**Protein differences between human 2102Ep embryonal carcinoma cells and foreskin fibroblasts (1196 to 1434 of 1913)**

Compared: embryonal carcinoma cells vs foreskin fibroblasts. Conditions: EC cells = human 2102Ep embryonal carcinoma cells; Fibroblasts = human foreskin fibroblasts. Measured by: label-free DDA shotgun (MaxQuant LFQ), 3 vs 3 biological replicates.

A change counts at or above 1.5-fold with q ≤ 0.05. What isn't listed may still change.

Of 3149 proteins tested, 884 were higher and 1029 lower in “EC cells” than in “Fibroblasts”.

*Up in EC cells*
* GOSR1 (Golgi SNAP receptor complex member 1) | 2.4x, 3/3 agree
* SMC2 (Structural maintenance of chromosomes protein 2) | 2.4x, 3/3 agree
* SNRPA1 (U2 small nuclear ribonucleoprotein A') | 2.4x, 3/3 agree
* PTBP1 (Polypyrimidine tract-binding protein 1) | 2.4x, 3/3 agree
* HMGA1 (High mobility group protein HMG-I/HMG-Y) | 2.4x, 3/3 agree
* HDGFL2 (Hepatoma-derived growth factor-related protein 2) | 2.3x, 3/3 agree
* NIFK (MKI67 FHA domain-interacting nucleolar phosphoprotein) | 2.3x, 3/3 agree
* KHSRP (Far upstream element-binding protein 2) | 2.3x, 3/3 agree
* PSMG1 (Proteasome assembly chaperone 1) | 2.3x, 3/3 agree
* ABCF3 (ATP-binding cassette sub-family F member 3) | 2.3x, 3/3 agree
* DKC1 (H/ACA ribonucleoprotein complex subunit DKC1) | 2.3x, 3/3 agree
* BUB3 (Mitotic checkpoint protein BUB3) | 2.3x, 3/3 agree
* PGAM5 (Serine/threonine-protein phosphatase PGAM5, mitochondrial) | 2.3x, 3/3 agree
* GSTP1 (Glutathione S-transferase P) | 2.3x, 3/3 agree
* ABRACL (Costars family protein ABRACL) | 2.3x, 3/3 agree
* LUC7L2 (Putative RNA-binding protein Luc7-like 2) | 2.3x, 3/3 agree
* UMPS (Uridine 5'-monophosphate synthase) | 2.3x, 3/3 agree
* LRBA (Lipopolysaccharide-responsive and beige-like anchor protein) | 2.3x, 3/3 agree
* PTPN12 (Tyrosine-protein phosphatase non-receptor type 12) | 2.3x, 3/3 agree
* FUBP3 (Far upstream element-binding protein 3) | 2.3x, 3/3 agree
* UBTF (Nucleolar transcription factor 1) | 2.3x, 3/3 agree
* DDX39B (Spliceosome RNA helicase DDX39B) | 2.3x, 3/3 agree
* PHB2 (Prohibitin-2) | 2.3x, 3/3 agree
* DDX5 (Probable ATP-dependent RNA helicase DDX5) | 2.3x, 3/3 agree
* PABPN1 (Polyadenylate-binding protein 2) | 2.3x, 3/3 agree
* FTSJ3 (pre-rRNA 2'-O-ribose RNA methyltransferase FTSJ3) | 2.3x, 3/3 agree
* TPRKB (EKC/KEOPS complex subunit TPRKB) | 2.3x, 3/3 agree
* HSP90AA1 (Heat shock protein HSP 90-alpha) | 2.3x, 3/3 agree
* HSPA9 (Stress-70 protein, mitochondrial) | 2.3x, 3/3 agree
* SMARCD2 (SWI/SNF-related matrix-associated actin-dependent regulator of chromatin subfamily D member 2) | 2.3x, 2/2 agree
* API5 (Apoptosis inhibitor 5) | 2.3x, 3/3 agree
* EIF4B (Eukaryotic translation initiation factor 4B) | 2.3x, 3/3 agree
* RSL1D1 (Ribosomal L1 domain-containing protein 1) | 2.3x, 3/3 agree
* CPT2 (Carnitine O-palmitoyltransferase 2, mitochondrial) | 2.3x, 3/3 agree
* SRSF6 (Serine/arginine-rich splicing factor 6) | 2.3x, 3/3 agree
* PBDC1 (Protein PBDC1) | 2.3x, 3/3 agree
* CRKL (Crk-like protein) | 2.3x, 3/3 agree
* VPS4A (Vacuolar protein sorting-associated protein 4A) | 2.2x, 2/2 agree
* NONO (Non-POU domain-containing octamer-binding protein) | 2.2x, 3/3 agree
* CLUH (Clustered mitochondria protein homolog) | 2.2x, 3/3 agree
* SF3A1 (Splicing factor 3A subunit 1) | 2.2x, 3/3 agree
* CYCS (Cytochrome c) | 2.2x, 3/3 agree
* RPRD1B (Regulation of nuclear pre-mRNA domain-containing protein 1B) | 2.2x, 3/3 agree
* SAE1 (SUMO-activating enzyme subunit 1) | 2.2x, 3/3 agree
* PUM3 (Pumilio homolog 3) | 2.2x, 3/3 agree
* SF3A3 (Splicing factor 3A subunit 3) | 2.2x, 3/3 agree
* CDC5L (Cell division cycle 5-like protein) | 2.2x, 3/3 agree
* TRA2B (Transformer-2 protein homolog beta) | 2.2x, 3/3 agree
* PSPC1 (Paraspeckle component 1) | 2.2x, 3/3 agree
* NTMT1 (N-terminal Xaa-Pro-Lys N-methyltransferase 1) | 2.2x, 3/3 agree
* RBMX (RNA-binding motif protein, X chromosome) | 2.2x, 3/3 agree
* PWP2 (Periodic tryptophan protein 2 homolog) | 2.2x, 3/3 agree
* DHX15 (ATP-dependent RNA helicase DHX15) | 2.2x, 3/3 agree
* LRRC47 (Leucine-rich repeat-containing protein 47) | 2.2x, 3/3 agree
* RRS1 (Ribosome biogenesis regulatory protein homolog) | 2.2x, 3/3 agree
* RECQL (ATP-dependent DNA helicase Q1) | 2.2x, 3/3 agree
* ECI1 (Enoyl-CoA delta isomerase 1, mitochondrial) | 2.2x, 3/3 agree
* DDX3X (ATP-dependent RNA helicase DDX3X) | 2.2x, 3/3 agree
* CDC73 (Parafibromin) | 2.2x, 3/3 agree
* SLC25A4 (ADP/ATP translocase 1) | 2.2x, 3/3 agree
* NPLOC4 (Nuclear protein localization protein 4 homolog) | 2.1x, 3/3 agree
* NAP1L1 (Nucleosome assembly protein 1-like 1) | 2.1x, 3/3 agree
* WARS1 (Tryptophan--tRNA ligase, cytoplasmic) | 2.1x, 3/3 agree
* PRMT5 (Protein arginine N-methyltransferase 5) | 2.1x, 3/3 agree
* SLC4A7 (Sodium bicarbonate cotransporter 3) | 2.1x, 3/3 agree
* PGM2 (Phosphopentomutase) | 2.1x, 3/3 agree
* UBA2 (SUMO-activating enzyme subunit 2) | 2.1x, 3/3 agree
* PNPT1 (Polyribonucleotide nucleotidyltransferase 1, mitochondrial) | 2.1x, 3/3 agree
* HYPK (Huntingtin-interacting protein K) | 2.1x, 3/3 agree
* PLD3 (5'-3' exonuclease PLD3) | 2.1x, 3/3 agree
* DDX23 (Probable ATP-dependent RNA helicase DDX23) | 2.1x, 3/3 agree
* ATIC (Bifunctional purine biosynthesis protein ATIC) | 2.1x, 3/3 agree
* RANBP3 (Ran-binding protein 3) | 2.1x, 3/3 agree
* CPSF7 (Cleavage and polyadenylation specificity factor subunit 7) | 2.1x, 3/3 agree
* NARS1 (Asparagine--tRNA ligase, cytoplasmic) | 2.1x, 3/3 agree
* HNRNPC (Heterogeneous nuclear ribonucleoproteins C1/C2) | 2.1x, 3/3 agree
* PCBP2 (Poly(rC)-binding protein 2) | 2.1x, 3/3 agree
* PPIH (Peptidyl-prolyl cis-trans isomerase H) | 2.1x, 3/3 agree
* TRMT10C (tRNA methyltransferase 10 homolog C) | 2.1x, 3/3 agree
* SARS1 (Serine--tRNA ligase, cytoplasmic) | 2.1x, 3/3 agree

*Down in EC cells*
* HSPB1 (Heat shock protein beta-1) | 2.7x, 3/3 agree
* DDRGK1 (DDRGK domain-containing protein 1) | 2.7x, 2/2 agree
* AP2M1 (AP-2 complex subunit mu) | 2.6x, 3/3 agree
* TIMP1 (Metalloproteinase inhibitor 1) | 2.6x, 3/3 agree
* TMED7 (Transmembrane emp24 domain-containing protein 7) | 2.6x, 3/3 agree
* TRIP6 (Thyroid receptor-interacting protein 6) | 2.6x, 3/3 agree
* NDUFS8 (NADH dehydrogenase [ubiquinone] iron-sulfur protein 8, mitochondrial) | 2.6x, 3/3 agree
* RDX (Radixin) | 2.6x, 3/3 agree
* CTSB (Cathepsin B) | 2.6x, 3/3 agree
* COLGALT1 (Procollagen galactosyltransferase 1) | 2.6x, 3/3 agree
* CLIC4 (Chloride intracellular channel protein 4) | 2.6x, 3/3 agree
* CALU (Calumenin) | 2.6x, 3/3 agree
* AP2A1 (AP-2 complex subunit alpha-1) | 2.6x, 3/3 agree
* FLNA (Filamin-A) | 2.6x, 3/3 agree
* TM9SF2 (Transmembrane 9 superfamily member 2) | 2.6x, 3/3 agree
* APOBEC3C (DNA dC->dU-editing enzyme APOBEC-3C) | 2.6x, 3/3 agree
* NAGK (N-acetyl-D-glucosamine kinase) | 2.6x, 3/3 agree
* DNAJC10 (DnaJ homolog subfamily C member 10) | 2.5x, 3/3 agree
* EPN1 (Epsin-1) | 2.5x, 3/3 agree
* HPCAL1 (Hippocalcin-like protein 1) | 2.5x, 3/3 agree
* ARPC1B (Actin-related protein 2/3 complex subunit 1B) | 2.5x, 3/3 agree
* RMDN1 (Regulator of microtubule dynamics protein 1) | 2.5x, 3/3 agree
* MVK (Mevalonate kinase) | 2.5x, 2/2 agree
* CRTAP (Cartilage-associated protein) | 2.5x, 3/3 agree
* HMGCL (Hydroxymethylglutaryl-CoA lyase, mitochondrial) | 2.5x, 3/3 agree
* TWF1 (Twinfilin-1) | 2.5x, 3/3 agree
* GNB2 (Guanine nucleotide-binding protein G(I)/G(S)/G(T) subunit beta-2) | 2.5x, 3/3 agree
* S100A11 (Protein S100-A11) | 2.5x, 3/3 agree
* GNAS (Guanine nucleotide-binding protein G(s) subunit alpha isoforms short) | 2.5x, 3/3 agree
* PML (Protein PML) | 2.5x, 3/3 agree
* ADPGK (ADP-dependent glucokinase) | 2.5x, 3/3 agree
* ALG2 (Alpha-1,3/1,6-mannosyltransferase ALG2) | 2.5x, 2/2 agree
* BASP1 (Brain acid soluble protein 1) | 2.5x, 3/3 agree
* RHOA (Transforming protein RhoA) | 2.5x, 3/3 agree
* UACA (Uveal autoantigen with coiled-coil domains and ankyrin repeats) | 2.5x, 2/2 agree
* NDUFA12 (NADH dehydrogenase [ubiquinone] 1 alpha subcomplex subunit 12) | 2.5x, 3/3 agree
* ATP2B1 (Plasma membrane calcium-transporting ATPase 1) | 2.5x, 3/3 agree
* PRKACA (cAMP-dependent protein kinase catalytic subunit alpha) | 2.5x, 2/2 agree
* CUL4A (Cullin-4A) | 2.4x, 3/3 agree
* REEP5 (Receptor expression-enhancing protein 5) | 2.4x, 3/3 agree
* PPIB (Peptidyl-prolyl cis-trans isomerase B) | 2.4x, 3/3 agree
* DYNC1I2 (Cytoplasmic dynein 1 intermediate chain 2) | 2.4x, 3/3 agree
* GNAI2 (Guanine nucleotide-binding protein G(i) subunit alpha-2) | 2.4x, 3/3 agree
* PSME2 (Proteasome activator complex subunit 2) | 2.4x, 3/3 agree
* MEAK7 (MTOR-associated protein MEAK7) | 2.4x, 2/2 agree
* MYDGF (Myeloid-derived growth factor) | 2.4x, 3/3 agree
* NCEH1 (Neutral cholesterol ester hydrolase 1) | 2.4x, 3/3 agree
* FLII (Protein flightless-1 homolog) | 2.4x, 3/3 agree
* RAB5B (Ras-related protein Rab-5B) | 2.4x, 2/2 agree
* PROCR (Endothelial protein C receptor) | 2.4x, 3/3 agree
* ITGB1 (Integrin beta-1) | 2.4x, 3/3 agree
* AP3S1 (AP-3 complex subunit sigma-1) | 2.4x, 3/3 agree
* MSMO1 (Methylsterol monooxygenase 1) | 2.4x, 2/2 agree
* FDPS (Farnesyl pyrophosphate synthase) | 2.3x, 3/3 agree
* CYB5R2 (NADH-cytochrome b5 reductase 2) | 2.3x, 3/3 agree
* RSU1 (Ras suppressor protein 1) | 2.3x, 3/3 agree
* GPD2 (Glycerol-3-phosphate dehydrogenase, mitochondrial) | 2.3x, 3/3 agree
* SCARB2 (Lysosome membrane protein 2) | 2.3x, 3/3 agree
* RNF213 (E3 ubiquitin-protein ligase RNF213) | 2.3x, 3/3 agree
* PON2 (Serum paraoxonase/arylesterase 2) | 2.3x, 3/3 agree
* P4HB (Protein disulfide-isomerase) | 2.3x, 3/3 agree
* TPM3 (Tropomyosin alpha-3 chain) | 2.3x, 3/3 agree
* RETSAT (All-trans-retinol 13,14-reductase) | 2.3x, 3/3 agree
* MAPK1 (Mitogen-activated protein kinase 1) | 2.3x, 3/3 agree
* MTDH (Protein LYRIC) | 2.3x, 2/2 agree
* KPNA3 (Importin subunit alpha-4) | 2.3x, 3/3 agree
* CAPZA2 (F-actin-capping protein subunit alpha-2) | 2.3x, 3/3 agree
* WASHC2C/WASHC2A (WASH complex subunit 2C) | 2.3x, 2/2 agree
* RAC1/RAC2 (Ras-related C3 botulinum toxin substrate 1) | 2.3x, 3/3 agree
* G6PD (Glucose-6-phosphate 1-dehydrogenase) | 2.3x, 3/3 agree
* RIC8A (Chaperone Ric-8A) | 2.3x, 3/3 agree
* MACROD1 (ADP-ribose glycohydrolase MACROD1) | 2.3x, 3/3 agree
* COMMD9 (COMM domain-containing protein 9) | 2.3x, 3/3 agree
* CSTB (Cystatin-B) | 2.3x, 3/3 agree
* TTC39C (Tetratricopeptide repeat protein 39C) | 2.3x, 2/2 agree
* ARHGDIA (Rho GDP-dissociation inhibitor 1) | 2.3x, 3/3 agree
* APP (Amyloid-beta precursor protein) | 2.3x, 3/3 agree
* PYGL (Glycogen phosphorylase, liver form) | 2.3x, 3/3 agree
* ITGA3 (Integrin alpha-3) | 2.3x, 2/2 agree
* PPA2 (Inorganic pyrophosphatase 2, mitochondrial) | 2.3x, 3/3 agree

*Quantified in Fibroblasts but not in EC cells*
* SMDT1 (Essential MCU regulator, mitochondrial) | 3/3 replicates
* SPG21 (Maspardin) | 3/3 replicates
* AP1S1/AP1S2 (AP-1 complex subunit sigma-1A) | 3/3 replicates
* AEBP1 (Adipocyte enhancer-binding protein 1) | 3/3 replicates
* RHOJ (Rho-related GTP-binding protein RhoJ) | 3/3 replicates
* BAG5 (BAG family molecular chaperone regulator 5) | 3/3 replicates
* MAN1B1 (Endoplasmic reticulum mannosyl-oligosaccharide 1,2-alpha-mannosidase) | 3/3 replicates
* STK38 (Serine/threonine-protein kinase 38) | 3/3 replicates
* SNX8 (Sorting nexin-8) | 3/3 replicates
* NARS2 (Asparaginyl-tRNA synthetase) | 3/3 replicates
* PARP14 (Protein mono-ADP-ribosyltransferase PARP14) | 3/3 replicates
* CASP1 (Caspase-1) | 3/3 replicates
* APPL2 (DCC-interacting protein 13-beta) | 3/3 replicates
* MROH1 (Maestro heat-like repeat-containing protein family member 1) | 3/3 replicates
* FECH (Ferrochelatase, mitochondrial) | 3/3 replicates
* CLCN3 (H(+)/Cl(-) exchange transporter 3) | 3/3 replicates
* ZNF512 (Zinc finger protein 512) | 3/3 replicates
* CUL5 (Cullin-5) | 3/3 replicates
* CAMK1/CAMK1D (Calcium/calmodulin-dependent protein kinase type 1) | 3/3 replicates
* PIGU (GPI-anchor transamidase component PIGU) | 3/3 replicates
* TMLHE (Trimethyllysine dioxygenase, mitochondrial) | 3/3 replicates
* ISCU (Iron-sulfur cluster assembly enzyme ISCU) | 3/3 replicates
* COG7 (Conserved oligomeric Golgi complex subunit 7) | 3/3 replicates
* L3HYPDH (Trans-3-hydroxy-L-proline dehydratase) | 3/3 replicates
* PRKCI (Protein kinase C iota type) | 3/3 replicates
* PIP4K2B (Phosphatidylinositol 5-phosphate 4-kinase type-2 beta) | 3/3 replicates
* MAN1A1 (Mannosyl-oligosaccharide 1,2-alpha-mannosidase IA) | 3/3 replicates
* CC2D1B (Coiled-coil and C2 domain-containing protein 1B) | 3/3 replicates
* ROR2 (Tyrosine-protein kinase transmembrane receptor ROR2) | 3/3 replicates
* POGLUT1 (Protein O-glucosyltransferase 1) | 3/3 replicates
* SPTLC2 (Serine palmitoyltransferase 2) | 3/3 replicates
* ME3 (NADP-dependent malic enzyme, mitochondrial) | 3/3 replicates
* TBC1D2B (TBC1 domain family member 2B) | 3/3 replicates
* ENDOD1 (Endonuclease domain-containing 1 protein) | 3/3 replicates
* PTGR3 (Prostaglandin reductase 3) | 3/3 replicates
* LPCAT2 (Lysophosphatidylcholine acyltransferase 2) | 3/3 replicates
* FHL3 (Four and a half LIM domains protein 3) | 3/3 replicates
* MICU1 (Calcium uptake protein 1, mitochondrial) | 3/3 replicates
* CELF2 (CUGBP Elav-like family member 2) | 3/3 replicates
* SACS (Sacsin) | 3/3 replicates
* TBC1D17 (TBC1 domain family member 17) | 3/3 replicates
* LEMD3 (Inner nuclear membrane protein Man1) | 3/3 replicates
* MRPL46 (Large ribosomal subunit protein mL46) | 3/3 replicates
* PACS1 (Phosphofurin acidic cluster sorting protein 1) | 3/3 replicates
* ANGEL2 (Protein angel homolog 2) | 3/3 replicates
* CCND1 (G1/S-specific cyclin-D1) | 3/3 replicates
* DENND4C (DENN domain-containing protein 4C) | 3/3 replicates
* NDUFB1 (NADH dehydrogenase [ubiquinone] 1 beta subcomplex subunit 1) | 3/3 replicates
* ARHGAP18 (Rho GTPase-activating protein 18) | 3/3 replicates
* C19orf25 (UPF0449 protein C19orf25) | 3/3 replicates
* PREB (Guanine nucleotide-exchange factor SEC12) | 3/3 replicates
* EPG5 (Ectopic P granules protein 5 homolog) | 3/3 replicates
* FAR1 (Fatty acyl-CoA reductase 1) | 3/3 replicates
* PDP1 ([Pyruvate dehydrogenase [acetyl-transferring]]-phosphatase 1, mitochondrial) | 3/3 replicates
* TMEM147 (BOS complex subunit TMEM147) | 3/3 replicates
* MTMR12 (Myotubularin-related protein 12) | 3/3 replicates
* ABCC4 (ATP-binding cassette sub-family C member 4) | 3/3 replicates
* APOL2 (Apolipoprotein L2) | 3/3 replicates
* MGAT1 (Alpha-1,3-mannosyl-glycoprotein 2-beta-N-acetylglucosaminyltransferase) | 3/3 replicates
* TEX264 (Testis-expressed protein 264) | 3/3 replicates
* F10 (Coagulation factor X) | 3/3 replicates
* DHRS7B (Dehydrogenase/reductase SDR family member 7B) | 3/3 replicates
* ARSB (Arylsulfatase B) | 3/3 replicates
* COG5 (Conserved oligomeric Golgi complex subunit 5) | 3/3 replicates
* GSDMD (Gasdermin-D) | 3/3 replicates
* NBAS (NBAS subunit of NRZ tethering complex) | 3/3 replicates
* TCAF1 (TRPM8 channel-associated factor 1) | 3/3 replicates
* SGTB (Small glutamine-rich tetratricopeptide repeat-containing protein beta) | 3/3 replicates
* LAMA4 (Laminin subunit alpha-4) | 3/3 replicates
* SPRYD7 (SPRY domain-containing protein 7) | 3/3 replicates
* MRPL28 (Large ribosomal subunit protein bL28m) | 3/3 replicates
* AHCTF1 (Protein ELYS) | 3/3 replicates
* IKBKB (Inhibitor of nuclear factor kappa-B kinase subunit beta) | 3/3 replicates
* FCHO2 (F-BAR domain only protein 2) | 3/3 replicates
* DOLK (Dolichol kinase) | 3/3 replicates
* RNF31 (E3 ubiquitin-protein ligase RNF31) | 3/3 replicates
* XRN1 (5'-3' exoribonuclease 1) | 3/3 replicates
* SLC29A3 (Equilibrative nucleoside transporter 3) | 3/3 replicates
* SLIT3 (Slit homolog 3 protein) | 3/3 replicates